Sus scrofa FTSJ3 (pre-rRNA processing protein FTSJ3) [F1RSJ8]

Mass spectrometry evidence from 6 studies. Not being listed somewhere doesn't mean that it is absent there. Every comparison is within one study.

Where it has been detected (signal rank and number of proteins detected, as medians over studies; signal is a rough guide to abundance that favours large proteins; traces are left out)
pancreatic ductal organoids: rank 1900 of 8300 (1 study)
IPEC-J2 cells: rank 1300 of 2000 (1 study)
anterior pituitary cells: rank 2300 of 6400 (1 study)
IPEC-J2 cells (Sus scrofa with Salmonella enterica): rank 1400 of 2100 (1 study)
granulosa cells: rank 1700 of 3100 (1 study)
pancreas: rank 3100 of 6500 (2 studies, 2800 to 3400)